## Proteome of human WPMY-1 prostate stromal cells carrying a scrambled control construct (1 to 511 of 3066)

WPMY-1 is an immortalized human stromal cell line derived from normal prostate, with myofibroblast features. These cells carried a scrambled control construct and served as the baseline for a study of how the microRNA miR-141 reprograms stromal fibroblasts. Whole-cell lysates were measured by label-free mass spectrometry.

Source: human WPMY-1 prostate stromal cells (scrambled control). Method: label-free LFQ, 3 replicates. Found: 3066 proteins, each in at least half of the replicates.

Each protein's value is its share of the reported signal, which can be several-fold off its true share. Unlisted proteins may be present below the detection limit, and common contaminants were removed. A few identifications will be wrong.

rank	symbol	protein	amount (%)
1	ACTG1	Actin, cytoplasmic 2	2.9
2	VIM	Vimentin	2.6
3	MYH9	Myosin-9	1.7
4	EEF1A1/EEF1A1P5	Elongation factor 1-alpha 1	1.5
5	TUBB4B	Tubulin beta-4B chain	1.5
6	ANXA2/ANXA2P2	Annexin A2	1.5
7	GAPDH	Glyceraldehyde-3-phosphate dehydrogenase	1.4
8	TUBA1B	Tubulin alpha-1B chain	1.4
9	ENO1	Alpha-enolase	1.3
10	HSP90AA1	Heat shock protein HSP 90-alpha	1.3
11	PKM	Pyruvate kinase PKM	1.3
12	FLNA	Filamin-A	1.3
13	HSPA8	Heat shock cognate 71 kDa protein	1.3
14	EEF2	Elongation factor 2	1.2
15	H2AC20/H2AC18/H2AC14/…	Histone H2A type 2-C	0.97
16	AHNAK	Neuroblast differentiation-associated protein AHNAK	0.84
17	PPIA	Peptidyl-prolyl cis-trans isomerase A	0.8
18	H4C1	Histone H4	0.79
19	HSP90AB1	Heat shock protein HSP 90-beta	0.78
20	NPM1	Nucleophosmin	0.75
21	HSPA5	Endoplasmic reticulum chaperone BiP	0.69
22	TPI1	Triosephosphate isomerase	0.65
23	EIF4A1	Eukaryotic initiation factor 4A-I	0.62
24	TLN1	Talin-1	0.56
25	CFL1	Cofilin-1	0.54
26	NCL	Nucleolin	0.49
27	LDHA	L-lactate dehydrogenase A chain	0.49
28	ALDOA	Fructose-bisphosphate aldolase A	0.49
29	HSPD1	60 kDa heat shock protein, mitochondrial	0.48
30	HNRNPA1/HNRNPA1L2	Heterogeneous nuclear ribonucleoprotein A1	0.47
31	TUBB	Tubulin beta chain	0.46
32	ACTN4	Alpha-actinin-4	0.44
33	PLEC	Plectin	0.44
34	HSP90B1	Endoplasmin	0.43
35	CLTC	Clathrin heavy chain 1	0.42
36	ANXA5	Annexin A5	0.42
37	SERPINH1	Serpin H1	0.41
38	RPS27A/UBA52/UBB/…	Ubiquitin-ribosomal protein eS31 fusion protein	0.41
39	PRDX1	Peroxiredoxin-1	0.4
40	VCP	Transitional endoplasmic reticulum ATPase	0.39
41	PFN1	Profilin-1	0.39
42	PGK1	Phosphoglycerate kinase 1	0.38
43	ACTA1/ACTC1/ACTG2/…	Actin, alpha skeletal muscle	0.36
44	TAGLN2	Transgelin-2	0.35
45	EEF1G	Elongation factor 1-gamma	0.34
46	ATP5F1B	ATP synthase F(1) complex subunit beta, mitochondrial	0.32
47	H2BC21/H2BC3/H2BC17/…	Histone H2B type 2-E	0.3
48	HNRNPA2B1	Heterogeneous nuclear ribonucleoproteins A2/B1	0.3
49	CALR	Calreticulin	0.3
50	HNRNPK	Heterogeneous nuclear ribonucleoprotein K	0.3
51	RPSA	Small ribosomal subunit protein uS2	0.29
52	FASN	Fatty acid synthase	0.29
53	YWHAE	14-3-3 protein epsilon	0.28
54	EIF5A/EIF5AL1	Eukaryotic translation initiation factor 5A-1	0.28
55	TKT	Transketolase	0.27
56	ATP5F1A	ATP synthase F(1) complex subunit alpha, mitochondrial	0.26
57	MSN	Moesin	0.25
58	HNRNPU	Heterogeneous nuclear ribonucleoprotein U	0.25
59	FLNB	Filamin-B	0.25
60	CALM1	Calmodulin	0.25
61	P4HB	Protein disulfide-isomerase	0.24
62	LGALS1	Galectin-1	0.24
63	DYNC1H1	Cytoplasmic dynein 1 heavy chain 1	0.24
64	TPM4	Tropomyosin alpha-4 chain	0.23
65	CCT5	T-complex protein 1 subunit epsilon	0.23
66	HSPA1B/HSPA1A	Heat shock 70 kDa protein 1B	0.22
67	HSPA9	Stress-70 protein, mitochondrial	0.22
68	ANXA1	Annexin A1	0.22
69	UBA1	Ubiquitin-like modifier-activating enzyme 1	0.22
70	XRCC5	X-ray repair cross-complementing protein 5	0.22
71	LMNA	Prelamin-A/C	0.22
72	VCL	Vinculin	0.22
73	ACTN1	Alpha-actinin-1	0.21
74	RACK1	Small ribosomal subunit protein RACK1	0.21
75	PABPC1/PABPC3	Polyadenylate-binding protein 1	0.21
76	SND1	Staphylococcal nuclease domain-containing protein 1	0.21
77	GPI	Glucose-6-phosphate isomerase	0.21
78	HMGB1/HMGB1P1	High mobility group protein B1	0.21
79	GANAB	Neutral alpha-glucosidase AB	0.2
80	NME2/NME2P1	Nucleoside diphosphate kinase B	0.2
81	PDIA3	Protein disulfide-isomerase A3	0.2
82	PGAM1	Phosphoglycerate mutase 1	0.2
83	H1-4	Histone H1.4	0.2
84	YWHAZ	14-3-3 protein zeta/delta	0.2
85	CCT2	T-complex protein 1 subunit beta	0.19
86	IPO5	Importin-5	0.19
87	YBX1	Y-box-binding protein 1	0.19
88	PPIB	Peptidyl-prolyl cis-trans isomerase B	0.19
89	SYNCRIP	Heterogeneous nuclear ribonucleoprotein Q	0.19
90	RPLP2	Large ribosomal subunit protein P2	0.18
91	SPTAN1	Spectrin alpha chain, non-erythrocytic 1	0.18
92	LDHB	L-lactate dehydrogenase B chain	0.18
93	STIP1	Stress-induced-phosphoprotein 1	0.18
94	CANX	Calnexin	0.17
95	RPS3A	Small ribosomal subunit protein eS1	0.17
96	MYL6	Myosin light polypeptide 6	0.17
97	TUBB8/TUBB8B	Tubulin beta-8 chain	0.17
98	TCP1	T-complex protein 1 subunit alpha	0.17
99	CCT8	T-complex protein 1 subunit theta	0.17
100	MDH2	Malate dehydrogenase, mitochondrial	0.17
101	PTBP1	Polypyrimidine tract-binding protein 1	0.17
102	GSTP1	Glutathione S-transferase P	0.17
103	ACLY	ATP-citrate synthase	0.17
104	CCT6A	T-complex protein 1 subunit zeta	0.17
105	CCT3	T-complex protein 1 subunit gamma	0.17
106	EEF1D	Elongation factor 1-delta	0.16
107	XRCC6	X-ray repair cross-complementing protein 6	0.16
108	HNRNPL	Heterogeneous nuclear ribonucleoprotein L	0.16
109	HSPB1	Heat shock protein beta-1	0.16
110	CCT4	T-complex protein 1 subunit delta	0.16
111	RPL5	Large ribosomal subunit protein uL18	0.16
112	NAP1L1	Nucleosome assembly protein 1-like 1	0.15
113	HNRNPA3	Heterogeneous nuclear ribonucleoprotein A3	0.15
114	HNRNPH1	Heterogeneous nuclear ribonucleoprotein H	0.15
115	WDR1	WD repeat-containing protein 1	0.15
116	IQGAP1	Ras GTPase-activating-like protein IQGAP1	0.15
117	CALU	Calumenin	0.15
118	CCT7	T-complex protein 1 subunit eta	0.15
119	HSPA4	Heat shock 70 kDa protein 4	0.15
120	RPLP0/RPLP0P6	Large ribosomal subunit protein uL10	0.15
121	YWHAG	14-3-3 protein gamma	0.14
122	CKAP4	Cytoskeleton-associated protein 4	0.14
123	SPTBN1	Spectrin beta chain, non-erythrocytic 1	0.14
124	HNRNPM	Heterogeneous nuclear ribonucleoprotein M	0.14
125	PRKDC	DNA-dependent protein kinase catalytic subunit	0.14
126	RAN	GTP-binding nuclear protein Ran	0.14
127	RPS3	Small ribosomal subunit protein uS3	0.14
128	MATR3	Matrin-3	0.14
129	PA2G4	Proliferation-associated protein 2G4	0.13
130	HNRNPC/HNRNPCL1/HNRNPCL2	Heterogeneous nuclear ribonucleoproteins C1/C2	0.13
131	DHX9	ATP-dependent RNA helicase A	0.13
132	RPLP1	Large ribosomal subunit protein P1	0.13
133	BASP1	Brain acid soluble protein 1	0.13
134	NONO	Non-POU domain-containing octamer-binding protein	0.12
135	RPL4	Large ribosomal subunit protein uL4	0.12
136	CAP1	Adenylyl cyclase-associated protein 1	0.12
137	RPS7	Small ribosomal subunit protein eS7	0.12
138	SFPQ	Splicing factor, proline- and glutamine-rich	0.12
139	EPRS1	Bifunctional glutamate/proline--tRNA ligase	0.12
140	PDIA4	Protein disulfide-isomerase A4	0.12
141	TAGLN	Transgelin	0.12
142	GDI2	Rab GDP dissociation inhibitor beta	0.12
143	COL6A3	Collagen alpha-3(VI) chain	0.12
144	ARHGDIA	Rho GDP-dissociation inhibitor 1	0.12
145	LRPPRC	Leucine-rich PPR motif-containing protein, mitochondrial	0.12
146	KPNB1	Importin subunit beta-1	0.12
147	UCHL1	Ubiquitin carboxyl-terminal hydrolase isozyme L1	0.12
148	CLIC1	Chloride intracellular channel protein 1	0.12
149	CALD1	Caldesmon	0.12
150	DDX21	Nucleolar RNA helicase 2	0.12
151	IMPDH2	Inosine-5'-monophosphate dehydrogenase 2	0.11
152	RPS6	Small ribosomal subunit protein eS6	0.11
153	RPL12	Large ribosomal subunit protein uL11	0.11
154	RPS12	Small ribosomal subunit protein eS12	0.11
155	AKAP12	A-kinase anchor protein 12	0.11
156	RPS17	Small ribosomal subunit protein eS17	0.11
157	PCNA	Proliferating cell nuclear antigen	0.11
158	EIF3A	Eukaryotic translation initiation factor 3 subunit A	0.11
159	H1-2	Histone H1.2	0.11
160	HYOU1	Hypoxia up-regulated protein 1	0.11
161	ILF3	Interleukin enhancer-binding factor 3	0.11
162	VDAC1	Non-selective voltage-gated ion channel VDAC1	0.11
163	EIF4G1	Eukaryotic translation initiation factor 4 gamma 1	0.11
164	CLIC4	Chloride intracellular channel protein 4	0.11
165	EIF6	Eukaryotic translation initiation factor 6	0.11
166	ATP1A1	Sodium/potassium-transporting ATPase subunit alpha-1	0.11
167	HNRNPF	Heterogeneous nuclear ribonucleoprotein F	0.11
168	PSMD2	26S proteasome non-ATPase regulatory subunit 2	0.11
169	PDIA6	Protein disulfide-isomerase A6	0.11
170	FKBP4	Peptidyl-prolyl cis-trans isomerase FKBP4	0.1
171	SERBP1	SERPINE1 mRNA-binding protein 1	0.1
172	RPL10A	Large ribosomal subunit protein uL1	0.1
173	RANBP1	Ran-specific GTPase-activating protein	0.1
174	CSE1L	Exportin-2	0.1
175	RPN1	Dolichyl-diphosphooligosaccharide--protein glycosyltransferase subunit 1	0.1
176	PCBP1	Poly(rC)-binding protein 1	0.1
177	ILF2	Interleukin enhancer-binding factor 2	0.1
178	TUFM	Elongation factor Tu, mitochondrial	0.099
179	COPA	Coatomer subunit alpha	0.099
180	PRKCSH	Glucosidase 2 subunit beta	0.098
181	PAICS	Bifunctional phosphoribosylaminoimidazole carboxylase/phosphoribosylaminoimidazole succinocarboxamide synthetase	0.098
182	HNRNPD	Heterogeneous nuclear ribonucleoprotein D0	0.097
183	CAPN2	Calpain-2 catalytic subunit	0.096
184	TXN	Thioredoxin	0.096
185	MAP4	Microtubule-associated protein 4	0.095
186	HINT1	Adenosine 5'-monophosphoramidase HINT1	0.094
187	DDX39B	Spliceosome RNA helicase DDX39B	0.093
188	RPL22	Large ribosomal subunit protein eL22	0.093
189	RRBP1	Ribosome-binding protein 1	0.092
190	VDAC2	Non-selective voltage-gated ion channel VDAC2	0.092
191	PRPF19	Pre-mRNA-processing factor 19	0.091
192	BTF3	Transcription factor BTF3	0.091
193	COPB2	Coatomer subunit beta'	0.09
194	PLS3	Plastin-3	0.09
195	PEBP1	Phosphatidylethanolamine-binding protein 1	0.089
196	FKBP1A	Peptidyl-prolyl cis-trans isomerase FKBP1A	0.089
197	RPN2	Dolichyl-diphosphooligosaccharide--protein glycosyltransferase subunit 2	0.089
198	HSPH1	Heat shock protein 105 kDa	0.089
199	TXNDC5	Thioredoxin domain-containing protein 5	0.088
200	EEF1B2	Elongation factor 1-beta	0.088
201	MAPRE1	Microtubule-associated protein RP/EB family member 1	0.088
202	MYL12B/MYL12A	Myosin regulatory light chain 12B	0.088
203	PCBP2	Poly(rC)-binding protein 2	0.088
204	RPL17	Large ribosomal subunit protein uL22	0.087
205	G3BP1	Ras GTPase-activating protein-binding protein 1	0.087
206	ANXA6	Annexin A6	0.087
207	DPYSL3	Dihydropyrimidinase-related protein 3	0.087
208	TUBB6	Tubulin beta-6 chain	0.086
209	RPS4X	Small ribosomal subunit protein eS4, X isoform	0.086
210	LMNB1	Lamin-B1	0.086
211	DDX5	Probable ATP-dependent RNA helicase DDX5	0.086
212	YWHAQ	14-3-3 protein theta	0.085
213	DBN1	Drebrin	0.085
214	HDLBP	Vigilin	0.085
215	EIF3B	Eukaryotic translation initiation factor 3 subunit B	0.084
216	RPL3	Large ribosomal subunit protein uL3	0.084
217	EZR	Ezrin	0.084
218	ITGB1	Integrin beta-1	0.083
219	HLA-A	HLA class I histocompatibility antigen, A alpha chain	0.083
220	TFRC	Transferrin receptor protein 1	0.082
221	RPL13	Large ribosomal subunit protein eL13	0.082
222	PPP2R1A	Serine/threonine-protein phosphatase 2A 65 kDa regulatory subunit A alpha isoform	0.081
223	GARS1	Glycine--tRNA ligase	0.081
224	SLC25A6/SLC25A4	ADP/ATP translocase 3	0.08
225	RPL23	Large ribosomal subunit protein uL14	0.08
226	PPA1	Inorganic pyrophosphatase	0.08
227	PRDX6	Peroxiredoxin-6	0.079
228	SF3B3	Splicing factor 3B subunit 3	0.078
229	RPS13	Small ribosomal subunit protein uS15	0.078
230	PHGDH	D-3-phosphoglycerate dehydrogenase	0.077
231	PARP1	Poly [ADP-ribose] polymerase 1	0.077
232	RPL27	Large ribosomal subunit protein eL27	0.077
233	RBBP7	Histone-binding protein RBBP7	0.077
234	RCN1	Reticulocalbin-1	0.077
235	RPL9	Large ribosomal subunit protein uL6	0.076
236	RPS18	Small ribosomal subunit protein uS13	0.076
237	EIF2S3/EIF2S3B	Eukaryotic translation initiation factor 2 subunit 3	0.076
238	RPS14	Small ribosomal subunit protein uS11	0.076
239	FABP5	Fatty acid-binding protein 5	0.075
240	COPG1	Coatomer subunit gamma-1	0.075
241	CAPZB	F-actin-capping protein subunit beta	0.075
242	SHMT2	Serine hydroxymethyltransferase, mitochondrial	0.075
243	DDX17	Probable ATP-dependent RNA helicase DDX17	0.075
244	EIF3D	Eukaryotic translation initiation factor 3 subunit D	0.075
245	RPL7	Large ribosomal subunit protein uL30	0.075
246	PLOD2	Procollagen-lysine,2-oxoglutarate 5-dioxygenase 2	0.074
247	LMNB2	Lamin-B2	0.074
248	COPB1	Coatomer subunit beta	0.074
249	NACA	Nascent polypeptide-associated complex subunit alpha, muscle-specific form	0.074
250	XPO1	Exportin-1	0.074
251	PFKP	ATP-dependent 6-phosphofructokinase, platelet type	0.073
252	CD44	CD44 antigen	0.073
253	U2AF2	Splicing factor U2AF 65 kDa subunit	0.073
254	RPS20	Small ribosomal subunit protein uS10	0.073
255	RPS8	Small ribosomal subunit protein eS8	0.073
256	ACTR3	Actin-related protein 3	0.072
257	RPL7A	Large ribosomal subunit protein eL8	0.072
258	GLRX3	Glutaredoxin-3	0.071
259	STRAP	Serine-threonine kinase receptor-associated protein	0.071
260	RAD23B	UV excision repair protein RAD23 homolog B	0.071
261	KHSRP	Far upstream element-binding protein 2	0.071
262	EIF3C/EIF3CL	Eukaryotic translation initiation factor 3 subunit C	0.07
263	CAPZA1	F-actin-capping protein subunit alpha-1	0.07
264	CORO1C	Coronin-1C	0.07
265	RTN4	Reticulon-4	0.069
266	NAMPT	Nicotinamide phosphoribosyltransferase	0.069
267	SNRNP200	U5 small nuclear ribonucleoprotein 200 kDa helicase	0.069
268	GART	Trifunctional purine biosynthetic protein adenosine-3	0.069
269	RPS2	Small ribosomal subunit protein uS5	0.067
270	TPT1	Translationally-controlled tumor protein	0.067
271	WARS1	Tryptophan--tRNA ligase, cytoplasmic	0.066
272	SF3B2	Splicing factor 3B subunit 2	0.066
273	S100A10	Protein S100-A10	0.066
274	HSPE1	10 kDa heat shock protein, mitochondrial	0.066
275	CS	Citrate synthase, mitochondrial	0.066
276	PARK7	Parkinson disease protein 7	0.066
277	MAP1B	Microtubule-associated protein 1B	0.065
278	EIF4A3	Eukaryotic initiation factor 4A-III	0.065
279	DDB1	DNA damage-binding protein 1	0.065
280	AHCY	Adenosylhomocysteinase	0.064
281	RPL11	Large ribosomal subunit protein uL5	0.064
282	SRSF3	Serine/arginine-rich splicing factor 3	0.064
283	DDX3X/DDX3Y	ATP-dependent RNA helicase DDX3X	0.064
284	GMPS	GMP synthase [glutamine-hydrolyzing]	0.064
285	PRPF8	Pre-mRNA-processing-splicing factor 8	0.064
286	HNRNPR	Heterogeneous nuclear ribonucleoprotein R	0.063
287	CTNNA1	Catenin alpha-1	0.063
288	KPNA2	Importin subunit alpha-1	0.063
289	ALDOC	Fructose-bisphosphate aldolase C	0.063
290	RPS15A	Small ribosomal subunit protein uS8	0.063
291	ARF4	ADP-ribosylation factor 4	0.062
292	RPL23A	Large ribosomal subunit protein uL23	0.062
293	PRDX3	Thioredoxin-dependent peroxide reductase, mitochondrial	0.062
294	RNH1	Ribonuclease inhibitor	0.061
295	MKI67	Proliferation marker protein Ki-67	0.061
296	IPO7	Importin-7	0.06
297	RPL38	Large ribosomal subunit protein eL38	0.06
298	NIBAN2	Protein Niban 2	0.059
299	HNRNPH3	Heterogeneous nuclear ribonucleoprotein H3	0.059
300	TALDO1	Transaldolase	0.059
301	DYNLL1	Dynein light chain 1, cytoplasmic	0.058
302	SEPTIN2	Septin-2	0.058
303	MYH10	Myosin-10	0.058
304	ACTB	Actin, cytoplasmic 1	0.058
305	EIF3L	Eukaryotic translation initiation factor 3 subunit L	0.058
306	MYOF	Myoferlin	0.058
307	RPS19	Small ribosomal subunit protein eS19	0.058
308	SRSF1	Serine/arginine-rich splicing factor 1	0.057
309	EIF2S1	Eukaryotic translation initiation factor 2 subunit 1	0.057
310	RARS1	Arginine--tRNA ligase, cytoplasmic	0.057
311	PPP1CA	Serine/threonine-protein phosphatase PP1-alpha catalytic subunit	0.057
312	LRRC59	Leucine-rich repeat-containing protein 59	0.057
313	TOP1	DNA topoisomerase 1	0.057
314	ANXA11	Annexin A11	0.057
315	H2BC14/H2BC15/H2BC9/…	Histone H2B type 1-M	0.057
316	CAPRIN1	Caprin-1	0.057
317	HNRNPUL2	Heterogeneous nuclear ribonucleoprotein U-like protein 2	0.057
318	PSMD1	26S proteasome non-ATPase regulatory subunit 1	0.057
319	PHB1	Prohibitin 1	0.057
320	FBL	rRNA 2'-O-methyltransferase fibrillarin	0.056
321	CAVIN1	Caveolae-associated protein 1	0.056
322	HADHA	Trifunctional enzyme subunit alpha, mitochondrial	0.056
323	PHB2	Prohibitin-2	0.056
324	H3C15	Histone H3.2	0.056
325	APEX1	DNA repair nuclease/redox regulator APEX1	0.056
326	ZYX	Zyxin	0.056
327	S100A11	Protein S100-A11	0.056
328	RPS16	Small ribosomal subunit protein uS9	0.055
329	IARS1	Isoleucine--tRNA ligase, cytoplasmic	0.055
330	MIF	Macrophage migration inhibitory factor	0.055
331	POP1	Ribonucleases P/MRP protein subunit POP1	0.055
332	RANGAP1	Ran GTPase-activating protein 1	0.055
333	RUVBL2	RuvB-like 2	0.055
334	H1-5	Histone H1.5	0.055
335	CAPNS1	Calpain small subunit 1	0.055
336	SSB	Lupus La protein	0.055
337	RBBP4	Histone-binding protein RBBP4	0.054
338	STOML2	Stomatin-like protein 2, mitochondrial	0.054
339	RPL30	Large ribosomal subunit protein eL30	0.054
340	CAD	Multifunctional protein CAD	0.054
341	CDKN2A	Cyclin-dependent kinase inhibitor 2A	0.054
342	BSG	Basigin	0.054
343	LARS1	Leucine--tRNA ligase, cytoplasmic	0.054
344	PPIF	Peptidyl-prolyl cis-trans isomerase F, mitochondrial	0.053
345	RUVBL1	RuvB-like 1	0.053
346	EFTUD2	116 kDa U5 small nuclear ribonucleoprotein component	0.053
347	MAT2A	S-adenosylmethionine synthase isoform type-2	0.053
348	ALDH18A1	Delta-1-pyrroline-5-carboxylate synthase	0.053
349	RPL10	Large ribosomal subunit protein uL16	0.053
350	ATIC	Bifunctional purine biosynthesis protein ATIC	0.053
351	H2AZ2/H2AZ1	Histone H2A.V	0.053
352	G6PD	Glucose-6-phosphate 1-dehydrogenase	0.052
353	RPL21	Large ribosomal subunit protein eL21	0.052
354	PUF60	Poly(U)-binding-splicing factor PUF60	0.052
355	MTHFD1	C-1-tetrahydrofolate synthase, cytoplasmic	0.052
356	RAB1B/RAB1C	Ras-related protein Rab-1B	0.052
357	GSTO1	Glutathione S-transferase omega-1	0.051
358	COL1A1	Collagen alpha-1(I) chain	0.051
359	PSMC4	26S proteasome regulatory subunit 6B	0.051
360	MYL9	Myosin regulatory light polypeptide 9	0.051
361	CDV3	Protein CDV3 homolog	0.051
362	FUS	RNA-binding protein FUS	0.051
363	YWHAB	14-3-3 protein beta/alpha	0.051
364	PSMD11	26S proteasome non-ATPase regulatory subunit 11	0.05
365	EIF4H	Eukaryotic translation initiation factor 4H	0.05
366	RAB7A	Ras-related protein Rab-7a	0.05
367	PRDX2	Peroxiredoxin-2	0.05
368	DDOST	Dolichyl-diphosphooligosaccharide--protein glycosyltransferase 48 kDa subunit	0.05
369	PSMA1	Proteasome subunit alpha type-1	0.049
370	DNAJA1	DnaJ homolog subfamily A member 1	0.049
371	RRM1	Ribonucleoside-diphosphate reductase large subunit	0.049
372	TPM3	Tropomyosin alpha-3 chain	0.048
373	NASP	Nuclear autoantigenic sperm protein	0.048
374	EIF3F	Eukaryotic translation initiation factor 3 subunit F	0.048
375	EIF3I	Eukaryotic translation initiation factor 3 subunit I	0.048
376	PSAT1	Phosphoserine aminotransferase	0.048
377	NARS1	Asparagine--tRNA ligase, cytoplasmic	0.048
378	PSMC2	26S proteasome regulatory subunit 7	0.048
379	ABCE1	ATP-binding cassette sub-family E member 1	0.048
380	ANP32A	Acidic leucine-rich nuclear phosphoprotein 32 family member A	0.048
381	CACYBP	Calcyclin-binding protein	0.048
382	S100A6	Protein S100-A6	0.048
383	PDLIM1	PDZ and LIM domain protein 1	0.048
384	SEPTIN7	Septin-7	0.047
385	RCC1	Regulator of chromosome condensation	0.047
386	RPS10	Small ribosomal subunit protein eS10	0.047
387	ST13/ST13P5	Hsc70-interacting protein	0.047
388	MDH1	Malate dehydrogenase, cytoplasmic	0.047
389	EIF3E	Eukaryotic translation initiation factor 3 subunit E	0.047
390	RPS11	Small ribosomal subunit protein uS17	0.047
391	RBMX/RBMXL1	RNA-binding motif protein, X chromosome	0.046
392	CBX3	Chromobox protein homolog 3	0.046
393	CDK1	Cyclin-dependent kinase 1	0.046
394	KIF5B	Kinesin-1 heavy chain	0.046
395	UQCRC1	Cytochrome b-c1 complex subunit 1, mitochondrial	0.046
396	PSMD3	26S proteasome non-ATPase regulatory subunit 3	0.046
397	APMAP	Adipocyte plasma membrane-associated protein	0.046
398	IMMT	MICOS complex subunit MIC60	0.046
399	ATP2A2	Sarcoplasmic/endoplasmic reticulum calcium ATPase 2	0.046
400	CTSD	Cathepsin D	0.045
401	GNAI2	Guanine nucleotide-binding protein G(i) subunit alpha-2	0.045
402	YARS1	Tyrosine--tRNA ligase, cytoplasmic	0.045
403	RPS15	Small ribosomal subunit protein uS19	0.045
404	PEA15	Astrocytic phosphoprotein PEA-15	0.045
405	SET	Protein SET	0.045
406	HNRNPAB	Heterogeneous nuclear ribonucleoprotein A/B	0.045
407	RHOA	Transforming protein RhoA	0.045
408	RPS5	Small ribosomal subunit protein uS7	0.045
409	PTGES3	Prostaglandin E synthase 3	0.045
410	PLIN3	Perilipin-3	0.045
411	UBQLN1	Ubiquilin-1	0.045
412	UPF1	Regulator of nonsense transcripts 1	0.044
413	TNPO1	Transportin-1	0.044
414	SUPT16H	FACT complex subunit SPT16	0.044
415	SF3B1	Splicing factor 3B subunit 1	0.044
416	EIF4G2	Eukaryotic translation initiation factor 4 gamma 2	0.044
417	RPL26/RPL26L1	Large ribosomal subunit protein uL24	0.044
418	CNN2	Calponin-2	0.044
419	SLC25A5	ADP/ATP translocase 2	0.044
420	HMGA1	High mobility group protein HMG-I/HMG-Y	0.043
421	EHD1	EH domain-containing protein 1	0.043
422	RPL27A	Large ribosomal subunit protein uL15	0.043
423	UAP1	UDP-N-acetylhexosamine pyrophosphorylase	0.043
424	EIF5	Eukaryotic translation initiation factor 5	0.043
425	DHX15	ATP-dependent RNA helicase DHX15	0.043
426	TRAP1	Heat shock protein 75 kDa, mitochondrial	0.043
427	RPS21	Small ribosomal subunit protein eS21	0.043
428	VARS1	Valine--tRNA ligase	0.043
429	GLUD1/GLUD2	Glutamate dehydrogenase 1, mitochondrial	0.042
430	CDC37	Hsp90 co-chaperone Cdc37	0.042
431	AARS1	Alanine--tRNA ligase, cytoplasmic	0.042
432	CSNK2A1/CSNK2A3	Casein kinase II subunit alpha	0.042
433	ANP32B	Acidic leucine-rich nuclear phosphoprotein 32 family member B	0.042
434	FUBP1	Far upstream element-binding protein 1	0.042
435	ALYREF	THO complex subunit 4	0.042
436	ERH	Enhancer of rudimentary homolog	0.042
437	CAND1	Cullin-associated NEDD8-dissociated protein 1	0.042
438	SEC13	Protein SEC13 homolog	0.042
439	FSCN1	Fascin	0.042
440	CTTN	Src substrate cortactin	0.042
441	DDX1	ATP-dependent RNA helicase DDX1	0.042
442	RPS28	Small ribosomal subunit protein eS28	0.042
443	PSMA7	Proteasome subunit alpha type-7	0.042
444	RPS25	Small ribosomal subunit protein eS25	0.041
445	RPS9	Small ribosomal subunit protein uS4	0.041
446	HK1	Hexokinase-1	0.041
447	SNRPD3	Small nuclear ribonucleoprotein Sm D3	0.041
448	TBCA	Tubulin-specific chaperone A	0.041
449	UGDH	UDP-glucose 6-dehydrogenase	0.041
450	PAK2	Serine/threonine-protein kinase PAK 2	0.041
451	COPE	Coatomer subunit epsilon	0.041
452	SSRP1	FACT complex subunit SSRP1	0.041
453	GFPT1	Glutamine--fructose-6-phosphate aminotransferase [isomerizing] 1	0.04
454	PFAS	Phosphoribosylformylglycinamidine synthase	0.04
455	NOP56	Nucleolar protein 56	0.04
456	RPL8	Large ribosomal subunit protein uL2	0.04
457	FEN1	Flap endonuclease 1	0.04
458	ARCN1	Coatomer subunit delta	0.04
459	RPL36	Large ribosomal subunit protein eL36	0.04
460	PSMC5	26S proteasome regulatory subunit 8	0.04
461	SMS	Spermine synthase	0.04
462	KPNA4	Importin subunit alpha-3	0.039
463	SAR1A	Small COPII coat GTPase SAR1A	0.039
464	USP14	Ubiquitin carboxyl-terminal hydrolase 14	0.039
465	PSME2	Proteasome activator complex subunit 2	0.039
466	SLC25A3	Solute carrier family 25 member 3	0.039
467	P4HA1	Prolyl 4-hydroxylase subunit alpha-1	0.039
468	MACROH2A1	Core histone macro-H2A.1	0.039
469	KARS1	Lysine--tRNA ligase	0.039
470	LMAN1	Protein ERGIC-53	0.039
471	SNRPD1	Small nuclear ribonucleoprotein Sm D1	0.039
472	HSP90AB2P	Putative heat shock protein HSP 90-beta 2	0.039
473	PSMD13	26S proteasome non-ATPase regulatory subunit 13	0.038
474	BUB3	Mitotic checkpoint protein BUB3	0.038
475	OAT	Ornithine aminotransferase, mitochondrial	0.038
476	RPL31	Large ribosomal subunit protein eL31	0.038
477	AP2B1	AP-2 complex subunit beta	0.038
478	PABPC4	Polyadenylate-binding protein 4	0.037
479	GCN1	Stalled ribosome sensor GCN1	0.037
480	ECHS1	Enoyl-CoA hydratase, mitochondrial	0.037
481	EIF3G	Eukaryotic translation initiation factor 3 subunit G	0.037
482	TUBA1A/TUBA3E	Tubulin alpha-1A chain	0.037
483	ELAVL1	ELAV-like protein 1	0.037
484	CHD4	Chromodomain-helicase-DNA-binding protein 4	0.037
485	NAA15	N-alpha-acetyltransferase 15, NatA auxiliary subunit	0.037
486	PSMC3	26S proteasome regulatory subunit 6A	0.037
487	RBM3	RNA-binding protein 3	0.037
488	SMC2	Structural maintenance of chromosomes protein 2	0.037
489	HDGF	Hepatoma-derived growth factor	0.037
490	CKAP5	Cytoskeleton-associated protein 5	0.037
491	CBR1	Carbonyl reductase [NADPH] 1	0.037
492	TPD52L2	Tumor protein D54	0.036
493	SEPTIN9	Septin-9	0.036
494	UBAP2L	Ubiquitin-associated protein 2-like	0.036
495	TARS1	Threonine--tRNA ligase 1, cytoplasmic	0.036
496	RCN3	Reticulocalbin-3	0.036
497	YWHAH	14-3-3 protein eta	0.036
498	EIF1	Eukaryotic translation initiation factor 1	0.036
499	ERP29	Endoplasmic reticulum resident protein 29	0.036
500	PPP2CA	Serine/threonine-protein phosphatase 2A catalytic subunit alpha isoform	0.036
501	RPL6	Large ribosomal subunit protein eL6	0.036
502	FH	Fumarate hydratase, mitochondrial	0.036
503	SF3A1	Splicing factor 3A subunit 1	0.036
504	RPL14	Large ribosomal subunit protein eL14	0.036
505	ACO1	Cytoplasmic aconitate hydratase	0.036
506	GLO1	Lactoylglutathione lyase	0.036
507	AKR1B1	Aldo-keto reductase family 1 member B1	0.036
508	PDCD6IP	Programmed cell death 6-interacting protein	0.036
509	HNRNPA0	Heterogeneous nuclear ribonucleoprotein A0	0.036
510	TRIM28	Transcription intermediary factor 1-beta	0.035
511	HNRNPDL	Heterogeneous nuclear ribonucleoprotein D-like	0.035

Cytoskeletal proteins lead the ranking: actin, vimentin, non-muscle myosin-9 and filamin A, followed by glycolytic enzymes, chaperones and translation factors, as expected for a mesenchymal cell line. Collagen-processing chaperone serpin H1 and the actin-binding proteins talin-1 and alpha-actinin-4 also rank high, consistent with a matrix-producing, adhesive stromal cell.